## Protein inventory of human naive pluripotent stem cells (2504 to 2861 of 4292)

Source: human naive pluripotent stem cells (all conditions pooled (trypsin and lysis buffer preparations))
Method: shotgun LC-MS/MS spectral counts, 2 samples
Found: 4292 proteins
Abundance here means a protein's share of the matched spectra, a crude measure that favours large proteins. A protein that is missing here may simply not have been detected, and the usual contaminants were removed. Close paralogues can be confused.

| gene | accession | protein name | abundance (ppm) |
| --- | --- | --- | --- |
| AHCYL1 | O43865 | S-adenosylhomocysteine hydrolase-like protein 1 | 86 |
| SCO2 | O43819 | Protein SCO2 homolog, mitochondrial | 86 |
| TUBGCP3 | Q96CW5 | Gamma-tubulin complex component 3 | 85 |
| NUCKS1 | Q9H1E3 | Nuclear ubiquitous casein and cyclin-dependent kinase substrate 1 | 85 |
| SKIC3 | Q6PGP7 | Superkiller complex protein 3 | 85 |
| DNAAF5 | Q86Y56 | Dynein axonemal assembly factor 5 | 85 |
| GTF2E1 | P29083 | General transcription factor IIE subunit 1 | 85 |
| SRSF4 | Q08170 | Serine/arginine-rich splicing factor 4 | 85 |
| RAB1B | Q9H0U4 | Ras-related protein Rab-1B | 85 |
| RPRD1A | Q96P16 | Regulation of nuclear pre-mRNA domain-containing protein 1A | 85 |
| DPPA5 | A6NC42 | Developmental pluripotency-associated 5 protein | 85 |
| LBR | Q14739 | Delta(14)-sterol reductase LBR | 85 |
| PKP3 | Q9Y446 | Plakophilin-3 | 85 |
| CBFA2T2 | O43439 | Protein CBFA2T2 | 85 |
| SCARB2 | Q14108 | Lysosome membrane protein 2 | 85 |
| DPM3 | Q9P2X0 | Dolichol-phosphate mannosyltransferase subunit 3 | 85 |
| NCSTN | Q92542 | Nicastrin | 85 |
| PSEN1 | P49768 | Presenilin-1 | 85 |
| GCLM | P48507 | Glutamate--cysteine ligase regulatory subunit | 85 |
| RBM19 | Q9Y4C8 | Probable RNA-binding protein 19 | 85 |
| MAX | P61244 | Protein max | 85 |
| ARIH1 | Q9Y4X5 | E3 ubiquitin-protein ligase ARIH1 | 85 |
| NQO2 | P16083 | Ribosyldihydronicotinamide dehydrogenase [quinone] | 85 |
| CYP20A1 | Q6UW02 | Cytochrome P450 20A1 | 85 |
| CNOT7 | Q9UIV1 | CCR4-NOT transcription complex subunit 7 | 85 |
| REEP5 | Q00765 | Receptor expression-enhancing protein 5 | 85 |
| GNG10 | P50151 | Guanine nucleotide-binding protein G(I)/G(S)/G(O) subunit gamma-10 | 85 |
| ZC3H13 | Q5T200 | Zinc finger CCCH domain-containing protein 13 | 85 |
| GNAS | Q5JWF2 | Guanine nucleotide-binding protein G(s) subunit alpha isoforms XLas | 85 |
| MAP4K3 | Q8IVH8 | Mitogen-activated protein kinase kinase kinase kinase 3 | 85 |
| TAF5 | Q15542 | Transcription initiation factor TFIID subunit 5 | 85 |
| ISCU | Q9H1K1 | Iron-sulfur cluster assembly enzyme ISCU | 85 |
| EML4 | Q9HC35 | Echinoderm microtubule-associated protein-like 4 | 85 |
| GRIPAP1 | Q4V328 | GRIP1-associated protein 1 | 85 |
| UBL4A | P11441 | Ubiquitin-like protein 4A | 85 |
| VPS25 | Q9BRG1 | Vacuolar protein-sorting-associated protein 25 | 85 |
| UBXN6 | Q9BZV1 | UBX domain-containing protein 6 | 85 |
| SAR1B | Q9Y6B6 | Small COPII coat GTPase SAR1B | 85 |
| GPHN | Q9NQX3 | Gephyrin | 85 |
| EXOSC9 | Q06265 | Exosome complex component RRP45 | 85 |
| COPS8 | Q99627 | COP9 signalosome complex subunit 8 | 85 |
| RAB3GAP1 | Q15042 | Rab3 GTPase-activating protein catalytic subunit | 85 |
| RSRC1 | Q96IZ7 | Serine/Arginine-related protein 53 | 85 |
| RYBP | Q8N488 | RING1 and YY1-binding protein | 85 |
| SUMO3 | P55854 | Small ubiquitin-related modifier 3 | 85 |
| RAB5B | P61020 | Ras-related protein Rab-5B | 84 |
| HEATR3 | Q7Z4Q2 | HEAT repeat-containing protein 3 | 84 |
| WASHC5 | Q12768 | WASH complex subunit 5 | 84 |
| SEH1L | Q96EE3 | Nucleoporin SEH1 | 84 |
| APP | P05067 | Amyloid-beta precursor protein | 84 |
| GNG12 | Q9UBI6 | Guanine nucleotide-binding protein G(I)/G(S)/G(O) subunit gamma-12 | 84 |
| CFAP298 | P57076 | Cilia- and flagella-associated protein 298 | 84 |
| HPCAL1 | P37235 | Hippocalcin-like protein 1 | 84 |
| NUB1 | Q9Y5A7 | NEDD8 ultimate buster 1 | 84 |
| HEBP2 | Q9Y5Z4 | Heme-binding protein 2 | 84 |
| DOCK7 | Q96N67 | Dedicator of cytokinesis protein 7 | 84 |
| GALNT7 | Q86SF2 | N-acetylgalactosaminyltransferase 7 | 84 |
| ST6GAL1 | P15907 | Beta-galactoside alpha-2,6-sialyltransferase 1 | 84 |
| PRPF38A | Q8NAV1 | Pre-mRNA-splicing factor 38A | 84 |
| SYPL1 | Q16563 | Synaptophysin-like protein 1 | 84 |
| NOP53 | Q9NZM5 | Ribosome biogenesis protein NOP53 | 84 |
| COPS7B | Q9H9Q2 | COP9 signalosome complex subunit 7b | 84 |
| PI4K2A | Q9BTU6 | Phosphatidylinositol 4-kinase type 2-alpha | 84 |
| NCKAP1 | Q9Y2A7 | Nck-associated protein 1 | 84 |
| CCDC137 | Q6PK04 | Coiled-coil domain-containing protein 137 | 84 |
| ZNF428 | Q96B54 | Zinc finger protein 428 | 84 |
| SCML2 | Q9UQR0 | Sex comb on midleg-like protein 2 | 84 |
| CSNK1D | P48730 | Casein kinase I isoform delta | 84 |
| MRPL47 | Q9HD33 | Large ribosomal subunit protein uL29m | 84 |
| PTRH2 | Q9Y3E5 | Peptidyl-tRNA hydrolase 2, mitochondrial | 84 |
| ARL6IP4 | Q66PJ3 | ADP-ribosylation factor-like protein 6-interacting protein 4 | 84 |
| ATP2B4 | P23634 | Plasma membrane calcium-transporting ATPase 4 | 84 |
| PRORP | O15091 | Mitochondrial ribonuclease P catalytic subunit | 84 |
| ABRAXAS2 | Q15018 | BRISC complex subunit Abraxas 2 | 84 |
| RPA3 | P35244 | Replication protein A 14 kDa subunit | 84 |
| ARF6 | P62330 | ADP-ribosylation factor 6 | 84 |
| KIFBP | Q96EK5 | KIF-binding protein | 84 |
| BAG3 | O95817 | BAG family molecular chaperone regulator 3 | 84 |
| BZW2 | Q9Y6E2 | eIF5-mimic protein 1 | 82 |
| STK38L | Q9Y2H1 | Serine/threonine-protein kinase 38-like | 82 |
| GSTK1 | Q9Y2Q3 | Glutathione S-transferase kappa 1 | 82 |
| NECTIN2 | Q92692 | Nectin-2 | 82 |
| PLOD2 | O00469 | Procollagen-lysine,2-oxoglutarate 5-dioxygenase 2 | 82 |
| ZNF318 | Q5VUA4 | Zinc finger protein 318 | 82 |
| UBE4A | Q14139 | Ubiquitin conjugation factor E4 A | 82 |
| PPIG | Q13427 | Peptidyl-prolyl cis-trans isomerase G | 82 |
| METTL2B | Q6P1Q9 | tRNA N(3)-cytidine methyltransferase METTL2B | 82 |
| ARFGEF2 | Q9Y6D5 | Brefeldin A-inhibited guanine nucleotide-exchange protein 2 | 82 |
| CNN2 | Q99439 | Calponin-2 | 82 |
| HIP1R | O75146 | Huntingtin-interacting protein 1-related protein | 82 |
| MBOAT7 | Q96N66 | Membrane-bound acylglycerophosphatidylinositol O-acyltransferase MBOAT7 | 82 |
| DHX33 | Q9H6R0 | ATP-dependent RNA helicase DHX33 | 82 |
| AURKB | Q96GD4 | Aurora kinase B | 82 |
| NCAPD3 | P42695 | Condensin-2 complex subunit D3 | 82 |
| NXN | Q6DKJ4 | Nucleoredoxin | 82 |
| TTC4 | O95801 | Tetratricopeptide repeat protein 4 | 82 |
| CSNK1A1 | P48729 | Casein kinase I isoform alpha | 82 |
| FN3K | Q9H479 | Fructosamine-3-kinase | 82 |
| HECTD3 | Q5T447 | E3 ubiquitin-protein ligase HECTD3 | 82 |
| ALG2 | Q9H553 | Alpha-1,3/1,6-mannosyltransferase ALG2 | 82 |
| BPNT2 | Q9NX62 | Golgi-resident adenosine 3',5'-bisphosphate 3'-phosphatase | 82 |
| POGZ | Q7Z3K3 | Pogo transposable element with ZNF domain | 82 |
| SDC4 | P31431 | Syndecan-4 | 81 |
| GFUS | Q13630 | GDP-L-fucose synthase | 80 |
| VIRMA | Q69YN4 | Protein virilizer homolog | 80 |
| NDUFB7 | P17568 | NADH dehydrogenase [ubiquinone] 1 beta subcomplex subunit 7 | 80 |
| HEXA | P06865 | Beta-hexosaminidase subunit alpha | 80 |
| GOSR2 | O14653 | Golgi SNAP receptor complex member 2 | 80 |
| SHTN1 | A0MZ66 | Shootin-1 | 80 |
| PPP4R3B | Q5MIZ7 | Serine/threonine-protein phosphatase 4 regulatory subunit 3B | 80 |
| COG3 | Q96JB2 | Conserved oligomeric Golgi complex subunit 3 | 80 |
| TRMT61A | Q96FX7 | tRNA (adenine(58)-N(1))-methyltransferase catalytic subunit TRMT61A | 80 |
| NME2 | P22392 | Nucleoside diphosphate kinase B | 80 |
| LAD1 | O00515 | Ladinin-1 | 80 |
| ACTA2 | P62736 | Actin, aortic smooth muscle | 78 |
| PWP2 | Q15269 | Periodic tryptophan protein 2 homolog | 78 |
| NUDT4B | A0A024RBG1 | Diphosphoinositol polyphosphate phosphohydrolase NUDT4B | 78 |
| NSD1 | Q96L73 | Histone-lysine N-methyltransferase, H3 lysine-36 specific | 78 |
| SCAMP2 | O15127 | Secretory carrier-associated membrane protein 2 | 78 |
| EPB41L1 | Q9H4G0 | Band 4.1-like protein 1 | 78 |
| ORC2 | Q13416 | Origin recognition complex subunit 2 | 78 |
| DNPH1 | O43598 | 5-hydroxymethyl-dUMP N-hydrolase | 78 |
| MAP2K2 | P36507 | Dual specificity mitogen-activated protein kinase kinase 2 | 78 |
| SH3BGRL3 | Q9H299 | SH3 domain-binding glutamic acid-rich-like protein 3 | 78 |
| TOX4 | O94842 | TOX high mobility group box family member 4 | 78 |
| VPS36 | Q86VN1 | Vacuolar protein-sorting-associated protein 36 | 78 |
| GAS7 | O60861 | Growth arrest-specific protein 7 | 78 |
| PGRMC2 | O15173 | Membrane-associated progesterone receptor component 2 | 78 |
| GTF2E2 | P29084 | Transcription initiation factor IIE subunit beta | 78 |
| POU2F1 | P14859 | POU domain, class 2, transcription factor 1 | 78 |
| SEC11A | P67812 | Signal peptidase complex catalytic subunit SEC11A | 78 |
| SLC7A5 | Q01650 | Large neutral amino acids transporter small subunit 1 | 78 |
| TACO1 | Q9BSH4 | Translational activator of cytochrome c oxidase 1 | 78 |
| MDM2 | Q00987 | E3 ubiquitin-protein ligase Mdm2 | 78 |
| PDCD2L | Q9BRP1 | Programmed cell death protein 2-like | 78 |
| TRIML2 | Q8N7C3 | Probable E3 ubiquitin-protein ligase TRIML2 | 78 |
| BGN | P21810 | Biglycan | 78 |
| SRP19 | P09132 | Signal recognition particle 19 kDa protein | 78 |
| COL1A2 | P08123 | Collagen alpha-2(I) chain | 78 |
| RPP40 | O75818 | Ribonuclease P protein subunit p40 | 78 |
| RAB10 | P61026 | Ras-related protein Rab-10 | 78 |
| UAP1 | Q16222 | UDP-N-acetylhexosamine pyrophosphorylase | 78 |
| SPCS2 | Q15005 | Signal peptidase complex subunit 2 | 78 |
| SLC39A10 | Q9ULF5 | Zinc transporter ZIP10 | 78 |
| INF2 | Q27J81 | Inverted formin-2 | 78 |
| NUDCD3 | Q8IVD9 | NudC domain-containing protein 3 | 78 |
| BLOC1S2 | Q6QNY1 | Biogenesis of lysosome-related organelles complex 1 subunit 2 | 78 |
| METTL16 | Q86W50 | RNA N(6)-adenosine-methyltransferase METTL16 | 78 |
| ZNHIT6 | Q9NWK9 | Box C/D snoRNA protein 1 | 78 |
| NUDT12 | Q9BQG2 | NAD-capped RNA hydrolase NUDT12 | 78 |
| TSG101 | Q99816 | Tumor susceptibility gene 101 protein | 78 |
| AIDA | Q96BJ3 | Axin interactor, dorsalization-associated protein | 78 |
| NQO1 | P15559 | NAD(P)H dehydrogenase [quinone] 1 | 78 |
| NDUFS7 | O75251 | NADH dehydrogenase [ubiquinone] iron-sulfur protein 7, mitochondrial | 76 |
| TIMM8B | Q9Y5J9 | Mitochondrial import inner membrane translocase subunit Tim8 B | 76 |
| CASP6 | P55212 | Caspase-6 | 76 |
| WDR48 | Q8TAF3 | WD repeat-containing protein 48 | 76 |
| SEC61B | P60468 | Protein transport protein Sec61 subunit beta | 76 |
| TOLLIP | Q9H0E2 | Toll-interacting protein | 76 |
| MLLT1 | Q03111 | Protein ENL | 76 |
| PIN1 | Q13526 | Peptidyl-prolyl cis-trans isomerase NIMA-interacting 1 | 76 |
| RBM7 | Q9Y580 | RNA-binding protein 7 | 76 |
| MAP2K4 | P45985 | Dual specificity mitogen-activated protein kinase kinase 4 | 76 |
| RPF1 | Q9H9Y2 | Ribosome production factor 1 | 76 |
| MFSD4B | Q5TF39 | Sodium-dependent glucose transporter 1 | 76 |
| RABEP2 | Q9H5N1 | Rab GTPase-binding effector protein 2 | 76 |
| TRAPPC4 | Q9Y296 | Trafficking protein particle complex subunit 4 | 76 |
| ILRUN | Q9H6K1 | Protein ILRUN | 76 |
| KLHL18 | O94889 | Kelch-like protein 18 | 76 |
| RSL24D1 | Q9UHA3 | Probable ribosome biogenesis protein RLP24 | 76 |
| HSBP1 | O75506 | Heat shock factor-binding protein 1 | 76 |
| DCUN1D5 | Q9BTE7 | DCN1-like protein 5 | 76 |
| CARM1 | Q86X55 | Histone-arginine methyltransferase CARM1 | 76 |
| DNAJC21 | Q5F1R6 | DnaJ homolog subfamily C member 21 | 76 |
| GPATCH8 | Q9UKJ3 | G patch domain-containing protein 8 | 76 |
| NCDN | Q9UBB6 | Neurochondrin | 76 |
| ENOPH1 | Q9UHY7 | Enolase-phosphatase E1 | 76 |
| EARS2 | Q5JPH6 | Nondiscriminating glutamyl-tRNA synthetase EARS2, mitochondrial | 76 |
| ACOX1 | Q15067 | Peroxisomal acyl-coenzyme A oxidase 1 | 76 |
| CTR9 | Q6PD62 | RNA polymerase-associated protein CTR9 homolog | 76 |
| DIMT1 | Q9UNQ2 | Dimethyladenosine transferase | 76 |
| SLC4A2 | P04920 | Anion exchange protein 2 | 76 |
| UQCRH | P07919 | Cytochrome b-c1 complex subunit 6, mitochondrial | 76 |
| FAM114A2 | Q9NRY5 | Protein FAM114A2 | 76 |
| ABHD12 | Q8N2K0 | Lysophosphatidylserine lipase ABHD12 | 76 |
| MRPL11 | Q9Y3B7 | Large ribosomal subunit protein uL11m | 76 |
| BRCC3 | P46736 | Lys-63-specific deubiquitinase BRCC36 | 76 |
| COG4 | Q9H9E3 | Conserved oligomeric Golgi complex subunit 4 | 76 |
| ZNF552 | Q9H707 | Zinc finger protein 552 | 76 |
| SLC25A29 | Q8N8R3 | Mitochondrial basic amino acids transporter | 76 |
| CEP44 | Q9C0F1 | Centrosomal protein of 44 kDa | 76 |
| PHIP | Q8WWQ0 | PH-interacting protein | 76 |
| KDM5C | P41229 | Lysine-specific demethylase 5C | 76 |
| DNAJB4 | Q9UDY4 | DnaJ homolog subfamily B member 4 | 76 |
| OSTF1 | Q92882 | Osteoclast-stimulating factor 1 | 76 |
| GNAI3 | P08754 | Guanine nucleotide-binding protein G(i) subunit alpha-3 | 76 |
| FUCA1 | P04066 | Tissue alpha-L-fucosidase | 76 |
| KPNA1 | P52294 | Importin subunit alpha-5 | 76 |
| SUCLG2 | Q96I99 | Succinate--CoA ligase [GDP-forming] subunit beta, mitochondrial | 76 |
| KIN | O60870 | DNA/RNA-binding protein KIN17 | 76 |
| NEFH | P12036 | Neurofilament heavy polypeptide | 76 |
| NDUFA10 | O95299 | NADH dehydrogenase [ubiquinone] 1 alpha subcomplex subunit 10, mitochondrial | 76 |
| KLC4 | Q9NSK0 | Kinesin light chain 4 | 76 |
| CDK9 | P50750 | Cyclin-dependent kinase 9 | 76 |
| PAM16 | Q9Y3D7 | Mitochondrial import inner membrane translocase subunit TIM16 | 76 |
| CCNB1 | P14635 | G2/mitotic-specific cyclin-B1 | 76 |
| ABCB10 | Q9NRK6 | ATP-binding cassette sub-family B member 10, mitochondrial | 76 |
| SLC6A8 | P48029 | Sodium- and chloride-dependent creatine transporter 1 | 76 |
| MAIP1 | Q8WWC4 | m-AAA protease-interacting protein 1, mitochondrial | 76 |
| GPRC5C | Q9NQ84 | G-protein coupled receptor family C group 5 member C | 76 |
| CZIB | Q9NWV4 | CXXC motif containing zinc binding protein | 76 |
| OSBPL11 | Q9BXB4 | Oxysterol-binding protein-related protein 11 | 76 |
| ARAP1 | Q96P48 | Arf-GAP with Rho-GAP domain, ANK repeat and PH domain-containing protein 1 | 76 |
| ARL2 | P36404 | ADP-ribosylation factor-like protein 2 | 76 |
| CA2 | P00918 | Carbonic anhydrase 2 | 76 |
| PSMG4 | Q5JS54 | Proteasome assembly chaperone 4 | 76 |
| ATP5IF1 | Q9UII2 | ATPase inhibitor, mitochondrial | 75 |
| KIAA0319L | Q8IZA0 | Dyslexia-associated protein KIAA0319-like protein | 74 |
| LSR | Q86X29 | Lipolysis-stimulated lipoprotein receptor | 74 |
| SCRIB | Q14160 | Protein scribble homolog | 74 |
| NEMF | O60524 | Ribosome quality control complex subunit NEMF | 74 |
| MED23 | Q9ULK4 | Mediator of RNA polymerase II transcription subunit 23 | 74 |
| AK1 | P00568 | Adenylate kinase isoenzyme 1 | 74 |
| FAU | P62861 | Ubiquitin-like FUBI-ribosomal protein eS30 fusion protein | 74 |
| WDR89 | Q96FK6 | WD repeat-containing protein 89 | 74 |
| SDHB | P21912 | Succinate dehydrogenase [ubiquinone] iron-sulfur subunit, mitochondrial | 74 |
| RTKN | Q9BST9 | Rhotekin | 74 |
| H3-3A | P84243 | Histone H3.3 | 74 |
| STX12 | Q86Y82 | Syntaxin-12 | 74 |
| DMXL1 | Q9Y485 | DmX-like protein 1 | 74 |
| LCMT1 | Q9UIC8 | Leucine carboxyl methyltransferase 1 | 74 |
| AP1M2 | Q9Y6Q5 | AP-1 complex subunit mu-2 | 74 |
| LRRC40 | Q9H9A6 | Leucine-rich repeat-containing protein 40 | 74 |
| SLX9 | Q9NSI2 | Ribosome biogenesis protein SLX9 homolog | 74 |
| ATP6AP1 | Q15904 | V-type proton ATPase subunit S1 | 74 |
| MRPS26 | Q9BYN8 | Small ribosomal subunit protein mS26 | 74 |
| USP15 | Q9Y4E8 | Ubiquitin carboxyl-terminal hydrolase 15 | 74 |
| MRPL42 | Q9Y6G3 | Large ribosomal subunit protein mL42 | 74 |
| FANCI | Q9NVI1 | Fanconi anemia group I protein | 74 |
| RNF2 | Q99496 | E3 ubiquitin-protein ligase RING2 | 74 |
| SQSTM1 | Q13501 | Sequestosome-1 | 74 |
| STXBP2 | Q15833 | Syntaxin-binding protein 2 | 74 |
| RHPN2 | Q8IUC4 | Rhophilin-2 | 74 |
| POM121C | A8CG34 | Nuclear envelope pore membrane protein POM 121C | 74 |
| RAP1GDS1 | P52306 | Rap1 GTPase-GDP dissociation stimulator 1 | 74 |
| TXNDC9 | O14530 | Thioredoxin domain-containing protein 9 | 74 |
| ASPH | Q12797 | Aspartyl/asparaginyl beta-hydroxylase | 74 |
| CHLSN | Q9BRJ6 | Protein cholesin | 74 |
| CDC73 | Q6P1J9 | Parafibromin | 74 |
| DPM1 | O60762 | Dolichol-phosphate mannosyltransferase subunit 1 | 74 |
| FLVCR1 | Q9Y5Y0 | Choline/ethanolamine transporter FLVCR1 | 74 |
| HACL1 | Q9UJ83 | 2-hydroxyacyl-CoA lyase 1 | 74 |
| NIP7 | Q9Y221 | 60S ribosome subunit biogenesis protein NIP7 homolog | 74 |
| VAC14 | Q08AM6 | Protein VAC14 homolog | 74 |
| EIF4EBP1 | Q13541 | Eukaryotic translation initiation factor 4E-binding protein 1 | 74 |
| CGGBP1 | Q9UFW8 | CGG triplet repeat-binding protein 1 | 74 |
| SCYL2 | Q6P3W7 | SCY1-like protein 2 | 74 |
| MFN2 | O95140 | Mitofusin-2 | 74 |
| NKRF | O15226 | NF-kappa-B-repressing factor | 74 |
| PAXBP1 | Q9Y5B6 | PAX3- and PAX7-binding protein 1 | 73 |
| DNAJC11 | Q9NVH1 | DnaJ homolog subfamily C member 11 | 73 |
| RBM6 | P78332 | RNA-binding protein 6 | 73 |
| VPS45 | Q9NRW7 | Vacuolar protein sorting-associated protein 45 | 73 |
| GYS1 | P13807 | Glycogen [starch] synthase, muscle | 73 |
| INTS13 | Q9NVM9 | Integrator complex subunit 13 | 73 |
| CECR2 | Q9BXF3 | Chromatin remodeling regulator CECR2 | 73 |
| MED20 | Q9H944 | Mediator of RNA polymerase II transcription subunit 20 | 73 |
| TBC1D15 | Q8TC07 | TBC1 domain family member 15 | 73 |
| LPP | Q93052 | Lipoma-preferred partner | 73 |
| UBAC2 | Q8NBM4 | Ubiquitin-associated domain-containing protein 2 | 73 |
| ERI1 | Q8IV48 | 3'-5' exoribonuclease 1 | 73 |
| LARP4B | Q92615 | La-related protein 4B | 73 |
| CDK5RAP2 | Q96SN8 | CDK5 regulatory subunit-associated protein 2 | 73 |
| RBPMS2 | Q6ZRY4 | RNA-binding protein with multiple splicing 2 | 73 |
| GALNT2 | Q10471 | Polypeptide N-acetylgalactosaminyltransferase 2 | 73 |
| CUSTOS | Q96C57 | Protein CUSTOS | 73 |
| PARP2 | Q9UGN5 | Poly [ADP-ribose] polymerase 2 | 73 |
| TRMT112 | Q9UI30 | Multifunctional methyltransferase subunit TRM112-like protein | 73 |
| MNAT1 | P51948 | CDK-activating kinase assembly factor MAT1 | 73 |
| PRP4K | Q13523 | Serine/threonine-protein kinase PRP4 homolog | 73 |
| PHKA1 | P46020 | Phosphorylase b kinase regulatory subunit alpha, skeletal muscle isoform | 73 |
| GLE1 | Q53GS7 | mRNA export factor GLE1 | 73 |
| CRABP1 | P29762 | Cellular retinoic acid-binding protein 1 | 73 |
| SRSF8 | Q9BRL6 | Serine/arginine-rich splicing factor 8 | 73 |
| PMVK | Q15126 | Phosphomevalonate kinase | 73 |
| SNRPE | P62304 | Small nuclear ribonucleoprotein E | 73 |
| SFXN1 | Q9H9B4 | Sideroflexin-1 | 73 |
| HSPA13 | P48723 | Heat shock 70 kDa protein 13 | 73 |
| NRBF2 | Q96F24 | Nuclear receptor-binding factor 2 | 73 |
| NCK1 | P16333 | SH2/SH3 adapter protein NCK1 | 73 |
| DVL2 | O14641 | Segment polarity protein dishevelled homolog DVL-2 | 72 |
| HSPA4L | O95757 | Heat shock 70 kDa protein 4L | 72 |
| C1orf52 | Q8N6N3 | UPF0690 protein C1orf52 | 72 |
| RPL34 | P49207 | Large ribosomal subunit protein eL34 | 72 |
| MAP2K3 | P46734 | Dual specificity mitogen-activated protein kinase kinase 3 | 72 |
| TRAFD1 | O14545 | TRAF-type zinc finger domain-containing protein 1 | 72 |
| MMUT | P22033 | Methylmalonyl-CoA mutase, mitochondrial | 71 |
| SRBD1 | Q8N5C6 | S1 RNA-binding domain-containing protein 1 | 71 |
| TTC19 | Q6DKK2 | Tetratricopeptide repeat protein 19, mitochondrial | 71 |
| ZNF98 | A6NK75 | Zinc finger protein 98 | 70 |
| GHITM | Q9H3K2 | Growth hormone-inducible transmembrane protein | 70 |
| MFF | Q9GZY8 | Mitochondrial fission factor | 70 |
| GSTM4 | Q03013 | Glutathione S-transferase Mu 4 | 70 |
| PNISR | Q8TF01 | Arginine/serine-rich protein PNISR | 70 |
| GIT1 | Q9Y2X7 | ARF GTPase-activating protein GIT1 | 70 |
| GTSF1 | Q8WW33 | Gametocyte-specific factor 1 | 70 |
| ETHE1 | O95571 | Persulfide dioxygenase ETHE1, mitochondrial | 70 |
| CLTA | P09496 | Clathrin light chain A | 70 |
| CRABP2 | P29373 | Cellular retinoic acid-binding protein 2 | 70 |
| MRPS21 | P82921 | Small ribosomal subunit protein bS21m | 70 |
| S100A13 | Q99584 | Protein S100-A13 | 70 |
| AAR2 | Q9Y312 | Protein AAR2 homolog | 70 |
| HSP90AB4P | Q58FF6 | Putative heat shock protein HSP 90-beta 4 | 70 |
| PRELP | P51888 | Prolargin | 70 |
| CASC3 | O15234 | Protein CASC3 | 70 |
| RABGAP1 | Q9Y3P9 | Rab GTPase-activating protein 1 | 70 |
| MORF4L2 | Q15014 | Mortality factor 4-like protein 2 | 70 |
| TRH | P20396 | Pro-thyrotropin-releasing hormone | 70 |
| MGMT | P16455 | Methylated-DNA--protein-cysteine methyltransferase | 70 |
| CD7 | P09564 | T-cell antigen CD7 | 70 |
| PNO1 | Q9NRX1 | RNA-binding protein PNO1 | 70 |
| CAMK2D | Q13557 | Calcium/calmodulin-dependent protein kinase type II subunit delta | 70 |
| CLDN6 | P56747 | Claudin-6 | 70 |
| NAA16 | Q6N069 | N-alpha-acetyltransferase 16, NatA auxiliary subunit | 70 |
| IPO11 | Q9UI26 | Importin-11 | 70 |
| ARL8A | Q96BM9 | ADP-ribosylation factor-like protein 8A | 69 |
| SNRPG | P62308 | Small nuclear ribonucleoprotein G | 69 |
| USP19 | O94966 | Ubiquitin carboxyl-terminal hydrolase 19 | 68 |
| NDUFS8 | O00217 | NADH dehydrogenase [ubiquinone] iron-sulfur protein 8, mitochondrial | 68 |
| UBQLN2 | Q9UHD9 | Ubiquilin-2 | 68 |
| SEC24D | O94855 | Protein transport protein Sec24D | 68 |
| ISG15 | P05161 | Ubiquitin-like protein ISG15 | 68 |
| PVR | P15151 | Poliovirus receptor | 68 |
| KDM4C | Q9H3R0 | Lysine-specific demethylase 4C | 68 |
| UBXN4 | Q92575 | UBX domain-containing protein 4 | 68 |
| ABHD14B | Q96IU4 | Putative protein-lysine deacylase ABHD14B | 68 |
| ACOT13 | Q9NPJ3 | Acyl-coenzyme A thioesterase 13 | 68 |
| C2orf49 | Q9BVC5 | Ashwin | 68 |
| MED8 | Q96G25 | Mediator of RNA polymerase II transcription subunit 8 | 68 |
| ISOC2 | Q96AB3 | Isochorismatase domain-containing protein 2 | 68 |
| GALNT6 | Q8NCL4 | Polypeptide N-acetylgalactosaminyltransferase 6 | 68 |
| RPUSD2 | Q8IZ73 | Pseudouridylate synthase RPUSD2 | 68 |
| PRXL2A | Q9BRX8 | Peroxiredoxin-like 2A | 68 |
| RIOK2 | Q9BVS4 | Serine/threonine-protein kinase RIO2 | 68 |
| MRPL2 | Q5T653 | Large ribosomal subunit protein uL2m | 68 |
| BARGIN/SH3BP1 | Q6ZT62 | Bargin | 68 |
| HIKESHI | Q53FT3 | Protein Hikeshi | 68 |
| NFRKB | Q6P4R8 | Nuclear factor related to kappa-B-binding protein | 68 |
| JMJD6 | Q6NYC1 | Bifunctional arginine demethylase and lysyl-hydroxylase JMJD6 | 68 |
| CCDC50 | Q8IVM0 | Coiled-coil domain-containing protein 50 | 68 |
| NEPRO | Q6NW34 | Nucleolus and neural progenitor protein | 68 |
| ARID4B | Q4LE39 | AT-rich interactive domain-containing protein 4B | 68 |
| FXN | Q16595 | Frataxin, mitochondrial | 68 |
| DNAJC3 | Q13217 | DnaJ homolog subfamily C member 3 | 68 |
| GSKIP | Q9P0R6 | GSK3B-interacting protein | 68 |
| SMARCA4 | P51532 | SWI/SNF-related matrix-associated actin-dependent regulator of chromatin subfamily A member 4 | 68 |
| DCAF7 | P61962 | DDB1- and CUL4-associated factor 7 | 68 |
| PFDN1 | O60925 | Prefoldin subunit 1 | 68 |